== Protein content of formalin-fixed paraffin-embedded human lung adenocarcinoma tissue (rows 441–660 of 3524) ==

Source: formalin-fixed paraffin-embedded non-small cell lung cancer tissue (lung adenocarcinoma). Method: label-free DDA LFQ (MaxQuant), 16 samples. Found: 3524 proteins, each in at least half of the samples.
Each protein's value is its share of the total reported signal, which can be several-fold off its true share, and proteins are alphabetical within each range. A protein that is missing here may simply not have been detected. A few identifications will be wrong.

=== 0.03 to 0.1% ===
symbol	description
A1BG	Alpha-1B-glycoprotein
AARS1	Alanine--tRNA ligase, cytoplasmic
ACAA2	3-ketoacyl-CoA thiolase, mitochondrial
AK2	Adenylate kinase 2, mitochondrial
ALDH9A1	4-trimethylaminobutyraldehyde dehydrogenase
ANXA7	Annexin A7
ARCN1	Coatomer subunit delta
ARPC1A	
ATP5PB	ATP synthase peripheral stalk subunit b, mitochondrial
ATP5PO	ATP synthase peripheral stalk subunit OSCP, mitochondrial
BCAP31	B-cell receptor-associated protein 31
CALU	Calumenin
CAPN1	Calpain-1 catalytic subunit
CAPN2	Calpain-2 catalytic subunit
CFB	Complement factor B
CFH	Complement factor H
COL12A1	Collagen alpha-1(XII) chain
COPB2	Coatomer subunit beta'
DARS1	Aspartate--tRNA ligase, cytoplasmic
DDOST	Dolichyl-diphosphooligosaccharide--protein glycosyltransferase 48 kDa subunit
DDX17	Probable ATP-dependent RNA helicase DDX17
DES	Desmin
EIF3A	Eukaryotic translation initiation factor 3 subunit A
EIF4G1	Eukaryotic translation initiation factor 4 gamma 1
FBLN1	Fibulin-1
FSCN1	Fascin
GSR	Glutathione reductase, mitochondrial
HDGF	Hepatoma-derived growth factor
HLA-C	HLA class I histocompatibility antigen, C alpha chain
IARS1	Isoleucine--tRNA ligase, cytoplasmic
IFI30	Gamma-interferon-inducible lysosomal thiol reductase
ILF2	Interleukin enhancer-binding factor 2
IMMT	MICOS complex subunit MIC60
ITIH1	Inter-alpha-trypsin inhibitor heavy chain H1
ITIH4	Inter-alpha-trypsin inhibitor heavy chain H4
KIF5B	Kinesin-1 heavy chain
LAMB2	Laminin subunit beta-2
LAMC1	Laminin subunit gamma-1
NDRG1	Protein NDRG1
OGDH	2-oxoglutarate dehydrogenase complex component E1
PARP1	Poly [ADP-ribose] polymerase 1
PSMA5	Proteasome subunit alpha type-5
PTMA	Prothymosin alpha
RAB7A	Ras-related protein Rab-7a
RAP1B/RAP1BL	Ras-related protein Rap-1b
RNH1	Ribonuclease inhibitor
RPL10	Large ribosomal subunit protein uL16
RPL10A	Large ribosomal subunit protein uL1
RPL17	Large ribosomal subunit protein uL22
RPL18A	Large ribosomal subunit protein eL20
RPL9	Large ribosomal subunit protein uL6
RPS12	Small ribosomal subunit protein eS12
S100P	Protein S100-P
SDHA	Succinate dehydrogenase [ubiquinone] flavoprotein subunit, mitochondrial
SEPTIN9	Septin-9
SERBP1	SERPINE1 mRNA-binding protein 1
SET/SETSIP	Protein SET
SH3BGRL3	SH3 domain-binding glutamic acid-rich-like protein 3
SPTA1	Spectrin alpha chain, erythrocytic 1
TPT1	Translationally-controlled tumor protein
TRIM28	Transcription intermediary factor 1-beta
UGGT1	UDP-glucose:glycoprotein glucosyltransferase 1
UQCRC1	Cytochrome b-c1 complex subunit 1, mitochondrial
VDAC2	Non-selective voltage-gated ion channel VDAC2
VPS35	Vacuolar protein sorting-associated protein 35
YBX1	Y-box-binding protein 1

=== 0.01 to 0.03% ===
gene	protein_name
ACO1	Cytoplasmic aconitate hydratase
AHCYL1	S-adenosylhomocysteine hydrolase-like protein 1
AHSG	Alpha-2-HS-glycoprotein
AIFM1	Apoptosis-inducing factor 1, mitochondrial
AK1	Adenylate kinase isoenzyme 1
AKR1B1	Aldo-keto reductase family 1 member B1
ANK1	Ankyrin-1
ANP32A	Acidic leucine-rich nuclear phosphoprotein 32 family member A
APEX1	DNA repair nuclease/redox regulator APEX1
APMAP	Adipocyte plasma membrane-associated protein
APOA2	Apolipoprotein A-II
APRT	Adenine phosphoribosyltransferase
ARPC3	Actin-related protein 2/3 complex subunit 3
ARPC5	Actin-related protein 2/3 complex subunit 5
ATP6V1B2	V-type proton ATPase subunit B, brain isoform
BANF1	Barrier-to-autointegration factor
CAV1	Caveolin-1
CAVIN2	Caveolae-associated protein 2
CCAR1	Cell division cycle and apoptosis regulator protein 1
CD63	CD63 antigen
CDC42	Cell division control protein 42 homolog
CLIC4	Chloride intracellular channel protein 4
CNN1	Calponin-1
COL4A2	Collagen alpha-2(IV) chain
CORO1B	Coronin-1B
CORO1C	Coronin-1C
COTL1	Coactosin-like protein
COX4I1	Cytochrome c oxidase subunit 4 isoform 1, mitochondrial
COX5A	Cytochrome c oxidase subunit 5A, mitochondrial
CRIP2	Cysteine-rich protein 2
CTNNB1	Catenin beta-1
CTNND1	Catenin delta-1
DBI	Acyl-CoA-binding protein
DDX1	ATP-dependent RNA helicase DDX1
DECR1	2,4-dienoyl-CoA reductase [(3E)-enoyl-CoA-producing], mitochondrial
DLST	Dihydrolipoyllysine-residue succinyltransferase component of 2-oxoglutarate dehydrogenase complex, mitochondrial
DNM2	Dynamin-2
EIF2S1	Eukaryotic translation initiation factor 2 subunit 1
EIF2S3/EIF2S3B	Eukaryotic translation initiation factor 2 subunit 3
EIF4A3	Eukaryotic initiation factor 4A-III
ELANE	Neutrophil elastase
EPB41L2	Band 4.1-like protein 2
EPPK1	Epiplakin
ERO1A	ERO1-like protein alpha
ERP29	Endoplasmic reticulum resident protein 29
ESYT1	Extended synaptotagmin-1
ETFA	Electron transfer flavoprotein subunit alpha, mitochondrial
FABP5	Fatty acid-binding protein 5
FH	Fumarate hydratase, mitochondrial
FUBP1	Far upstream element-binding protein 1
FUS	RNA-binding protein FUS
GARS1	Glycine--tRNA ligase
GFPT1	Glutamine--fructose-6-phosphate aminotransferase [isomerizing] 1
GOT2	Aspartate aminotransferase, mitochondrial
HNRNPA0	Heterogeneous nuclear ribonucleoprotein A0
HNRNPF	Heterogeneous nuclear ribonucleoprotein F
HNRNPH3	Heterogeneous nuclear ribonucleoprotein H3
HNRNPUL2	Heterogeneous nuclear ribonucleoprotein U-like protein 2
HSPA4	Heat shock 70 kDa protein 4
IGKV2-28/IGKV2D-28	Immunoglobulin kappa variable 2-28
IQGAP2	Ras GTPase-activating-like protein IQGAP2
ITGB1	Integrin beta-1
ITGB2	Integrin beta-2
JCHAIN	Immunoglobulin J chain
KCTD12	BTB/POZ domain-containing protein KCTD12
KHSRP	Far upstream element-binding protein 2
KRT14	Keratin, type I cytoskeletal 14
KRT5	Keratin, type II cytoskeletal 5
KRT9	Keratin, type I cytoskeletal 9
KTN1	Kinectin
LAMA5	Laminin subunit alpha-5
LPP	Lipoma-preferred partner
MACF1	Microtubule actin crosslinking factor 1
MAOA	Amine oxidase [flavin-containing] A
MARCKS	Myristoylated alanine-rich C-kinase substrate
MT-CO2	Cytochrome c oxidase subunit 2
MTHFD1	C-1-tetrahydrofolate synthase, cytoplasmic
MYLK	Myosin light chain kinase, smooth muscle
MZB1	Marginal zone B- and B1-cell-specific protein
NANS	N-acetylneuraminate-9-phosphate synthase
NIBAN2	Protein Niban 2
NNMT	Nicotinamide N-methyltransferase
PCBP2	Poly(rC)-binding protein 2
PDLIM1	PDZ and LIM domain protein 1
PDXK	Pyridoxal kinase
PGLS	6-phosphogluconolactonase
PLG	Plasminogen
PML	Protein PML
PNP	Purine nucleoside phosphorylase
PPL	Periplakin
PPP1CB	Serine/threonine-protein phosphatase PP1-beta catalytic subunit
PRDX4	Peroxiredoxin-4
PREP	Prolyl endopeptidase
PRKAR2A	cAMP-dependent protein kinase type II-alpha regulatory subunit
PRPF8	Pre-mRNA-processing-splicing factor 8
PSMA2	Proteasome subunit alpha type-2
PSMA6	Proteasome subunit alpha type-6
PSMA7	Proteasome subunit alpha type-7
PSMB1	Proteasome subunit beta type-1
RAB10	Ras-related protein Rab-10
RAB2A	Ras-related protein Rab-2A
RAB5C	Ras-related protein Rab-5C
RAC2	Ras-related C3 botulinum toxin substrate 2
RALY	RNA-binding protein Raly
RHOA	Transforming protein RhoA
RNF213	E3 ubiquitin-protein ligase RNF213
RNPEP	Aminopeptidase B
RPL11	Large ribosomal subunit protein uL5
RPL13A	Large ribosomal subunit protein uL13
RPL14	Large ribosomal subunit protein eL14
RPL19	Large ribosomal subunit protein eL19
RPL21	Large ribosomal subunit protein eL21
RPL22	Large ribosomal subunit protein eL22
RPL27	Large ribosomal subunit protein eL27
RPL31	Large ribosomal subunit protein eL31
RPL35	Large ribosomal subunit protein uL29
RPL35A	Large ribosomal subunit protein eL33
RPLP1	Large ribosomal subunit protein P1
RPS10-NUDT3	Small ribosomal subunit protein eS10
RPS15A	Small ribosomal subunit protein uS8
RPS17	Small ribosomal subunit protein eS17
RPS28	Small ribosomal subunit protein eS28
RTCB	RNA-splicing ligase RtcB homolog
RTN4	Reticulon-4
S100A10	Protein S100-A10
SEC22B	Vesicle-trafficking protein SEC22b
SEC31A	Protein transport protein Sec31A
SEPTIN11	Septin-11
SERPINB6	Serpin B6
SERPINF1	Pigment epithelium-derived factor
SERPING1	Plasma protease C1 inhibitor
SF3B1	Splicing factor 3B subunit 1
SH3BGRL	Adapter SH3BGRL
SNRNP200	U5 small nuclear ribonucleoprotein 200 kDa helicase
SNRPD1	Small nuclear ribonucleoprotein Sm D1
SPTLC2	Serine palmitoyltransferase 2
SRI	Sorcin
SRSF1	Serine/arginine-rich splicing factor 1
SRSF7	Serine/arginine-rich splicing factor 7
SSB	Lupus La protein
ST13	Hsc70-interacting protein
STAT3	Signal transducer and activator of transcription 3
SYNCRIP	Heterogeneous nuclear ribonucleoprotein Q
THBS1	Thrombospondin-1
TMED10	Transmembrane emp24 domain-containing protein 10
TMED2	Transmembrane emp24 domain-containing protein 2
TNS1	Tensin-1
TPD52L2	Tumor protein D54
UBE2N/UBE2NL	Ubiquitin-conjugating enzyme E2 N
USO1	General vesicular transport factor p115
USP5	Ubiquitin carboxyl-terminal hydrolase 5
VCAN	Versican core protein
XPO1	Exportin-1
ZYX	Zyxin